**HPV8 E7 expression versus empty vector in human N/TERT keratinocytes on fibronectin**

Human papillomavirus type 8 is a cutaneous betapapillomavirus linked to non-melanoma skin cancer. Its E7 oncoprotein drives hyperproliferation and, on fibronectin, invasion of keratinocytes. Pooled N/TERT keratinocytes stably transduced with HPV8 E7 or with the empty pLXSN vector were grown for 96 h on fibronectin-coated dishes and their whole-cell proteomes compared. The samples came from two separate experiments.

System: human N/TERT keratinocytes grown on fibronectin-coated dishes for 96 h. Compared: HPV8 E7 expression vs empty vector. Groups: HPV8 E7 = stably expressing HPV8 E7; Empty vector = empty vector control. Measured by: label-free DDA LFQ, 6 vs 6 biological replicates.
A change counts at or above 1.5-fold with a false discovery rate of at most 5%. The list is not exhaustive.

Of 4535 proteins compared, 43 were higher and 35 lower in “HPV8 E7” than in “Empty vector”.

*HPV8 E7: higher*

| symbol | description | fold | replicates agreeing |
| --- | --- | --- | --- |
| S100A8 | Protein S100-A8 | 13x | 3/3 |
| IFI44L | Interferon-induced protein 44-like | 12x | 3/3 |
| S100A9 | Protein S100-A9 | 11x | 3/3 |
| COL12A1 | Collagen alpha-1(XII) chain | 11x | 3/3 |
| TYMP | Thymidine phosphorylase | 6.1x | 3/3 |
| TLR2 | Toll-like receptor 2 | 5x | 3/3 |
| ASS1 | Argininosuccinate synthase | 4.5x | 3/3 |
| SERPINB13 | Serpin B13 | 4x | 3/3 |
| IL1RN | Interleukin-1 receptor antagonist protein | 3.9x | 3/3 |
| POMP | Proteasome maturation protein | 3.6x | 3/3 |
| IFIT1 | Antiviral innate immune response effector IFIT1 | 3.6x | 3/3 |
| MX2 | Interferon-induced GTP-binding protein Mx2 | 3.4x | 3/3 |
| OASL | 2'-5'-oligoadenylate synthase-like protein | 3x | 3/3 |
| GDA | Guanine deaminase | 2.8x | 3/3 |
| IFI44 | Interferon-induced protein 44 | 2.7x | 3/3 |
| IFIT3 | Interferon-induced protein with tetratricopeptide repeats 3 | 2.7x | 3/3 |
| STARD5 | StAR-related lipid transfer protein 5 | 2.4x | 3/3 |
| IFIH1 | Interferon-induced helicase C domain-containing protein 1 | 2.3x | 3/3 |
| OAS3 | 2'-5'-oligoadenylate synthase 3 | 2.3x | 6/6 |
| FHL3 | Four and a half LIM domains protein 3 | 2.1x | 3/3 |
| DDX60 | Probable ATP-dependent RNA helicase DDX60 | 2.1x | 3/3 |
| PRXL2A | Peroxiredoxin-like 2A | 2.1x | 3/3 |
| CASP1 | Caspase-1 | 2.1x | 6/6 |
| THBS1 | Thrombospondin-1 | 2x | 6/6 |
| RRAGC/RRAGD | Ras-related GTP-binding protein C | 1.9x | 6/6 |
| SERPINB1 | Leukocyte elastase inhibitor | 1.9x | 6/6 |
| MX1 | Interferon-induced GTP-binding protein Mx1 | 1.9x | 3/3 |
| OAS2 | 2'-5'-oligoadenylate synthase 2 | 1.8x | 3/3 |
| THBS2 | Thrombospondin-2 | 1.8x | 3/3 |
| GNB4 | Guanine nucleotide-binding protein subunit beta-4 | 1.8x | 5/5 |
| HERC5 | E3 ISG15--protein ligase HERC5 | 1.8x | 3/3 |
| COL7A1 | Collagen alpha-1(VII) chain | 1.8x | 6/6 |
| RIGI | Antiviral innate immune response receptor RIG-I | 1.8x | 3/3 |
| GBP1 | Guanylate-binding protein 1 | 1.7x | 3/3 |
| AKAP12 | A-kinase anchor protein 12 | 1.7x | 3/3 |
| B2M | Beta-2-microglobulin | 1.7x | 6/6 |
| PARP14 | Protein mono-ADP-ribosyltransferase PARP14 | 1.6x | 3/3 |
| CDA | Cytidine deaminase | 1.6x | 6/6 |
| NAMPT | Nicotinamide phosphoribosyltransferase | 1.6x | 6/6 |
| NIBAN1 | Protein Niban 1 | 1.6x | 6/6 |
| DTX3L | E3 ubiquitin-protein ligase DTX3L | 1.6x | 3/3 |
| SAMD9 | Sterile alpha motif domain-containing protein 9 | 1.5x | 6/6 |
| EIF4A2 | Eukaryotic initiation factor 4A-II | 1.5x | 6/6 |

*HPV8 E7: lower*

| symbol | protein | fold | replicates agreeing |
| --- | --- | --- | --- |
| BCAM | Basal cell adhesion molecule | 4.7x | 3/3 |
| HCLS1 | Hematopoietic lineage cell-specific protein | 3.6x | 3/3 |
| CRIP2 | Cysteine-rich protein 2 | 3.4x | 3/3 |
| HSD11B1 | 11-beta-hydroxysteroid dehydrogenase 1 | 3.4x | 2/2 |
| H2AC21 | Histone H2A type 2-B | 2.3x | 3/3 |
| EPG5 | Ectopic P granules protein 5 homolog | 2.1x | 3/3 |
| DHFR | Dihydrofolate reductase | 2x | 3/3 |
| SOX15 | Transcription factor SOX-15 | 1.8x | 6/6 |
| GLOD4 | Glyoxalase domain containing 4 | 1.8x | 3/3 |
| HMGN2 | Non-histone chromosomal protein HMG-17 | 1.7x | 6/6 |
| IRAK1 | Interleukin-1 receptor-associated kinase 1 | 1.7x | 3/3 |
| DPYSL3 | Dihydropyrimidinase-related protein 3 | 1.6x | 3/3 |
| DCXR | L-xylulose reductase | 1.6x | 6/6 |
| SLC12A2 | Solute carrier family 12 member 2 | 1.5x | 6/6 |

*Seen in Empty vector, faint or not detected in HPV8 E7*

| gene | description | replicates detected |
| --- | --- | --- |
| KRT15 | Keratin, type I cytoskeletal 15 | 6/6 |
| MRPL18 | Large ribosomal subunit protein uL18m | 5/6 |
| CD47 | Leukocyte surface antigen CD47 | 5/6 |
| TTK | Dual specificity protein kinase TTK | 5/6 |
| MT-ND5 | NADH-ubiquinone oxidoreductase chain 5 | 6/6 |
| GPATCH4 | G patch domain-containing protein 4 | 6/6 |
| DIAPH3 | Protein diaphanous homolog 3 | 6/6 |
| STX18 | Syntaxin-18 | 5/6 |
| FUCA1 | Tissue alpha-L-fucosidase | 5/6 |
| FADS2 | Acyl-CoA 6-desaturase | 5/6 |
| C8orf33 | UPF0488 protein C8orf33 | 5/6 |
| KRI1 | Protein KRI1 homolog | 5/6 |
| DCAKD | Dephospho-CoA kinase domain-containing protein | 6/6 |
| NMNAT1 | Nicotinamide/nicotinic acid mononucleotide adenylyltransferase 1 | 5/6 |
| TBPL1 | TATA box-binding protein-like 1 | 5/6 |
| FRMD6 | FERM domain-containing protein 6 | 5/6 |
| ZWILCH | Protein zwilch homolog | 5/6 |
| MBLAC2 | Acyl-coenzyme A thioesterase MBLAC2 | 5/6 |
| NFATC2IP | NFATC2-interacting protein | 5/6 |
| POU2F1 | POU domain, class 2, transcription factor 1 | 6/6 |
| PMS1 | PMS1 protein homolog 1 | 5/6 |

Many of the proteins higher with E7 are interferon-stimulated genes (IFI44L, IFI44, IFIT1, IFIT3, MX1, MX2, OASL, OAS2, OAS3, IFIH1, RIGI, DDX60), alongside the inflammatory keratinocyte proteins S100A8 and S100A9. The basal keratinocyte keratin KRT15 was not detected in E7 cells. Each condition is a single pooled transduced population, so some differences may reflect how these populations diverged in culture rather than E7 alone.